Uncharacterized protein (5564797) in Aedes aegypti

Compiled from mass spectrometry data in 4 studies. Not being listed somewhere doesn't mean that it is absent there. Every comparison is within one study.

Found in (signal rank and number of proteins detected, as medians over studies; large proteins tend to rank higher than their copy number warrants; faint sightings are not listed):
embryo (Aedes aegypti with Wolbachia pipientis): #250 of 1000 (1 study)
Aag-2 cells: #950 of 1400 (1 study)
midgut: #2000 of 2900 (1 study)

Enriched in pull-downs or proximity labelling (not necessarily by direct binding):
V5-ZIKV anchored capsid AC pull-down vs V5-eGFP pull-down — anti-V5 pull-downs from Aedes aegypti AF5 cells stably expressing a V5-tagged protein — quantified only in capsid AC (n=3)

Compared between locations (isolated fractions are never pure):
early embryo vs testis — Aedes aegypti — 6.7-fold higher (n=3)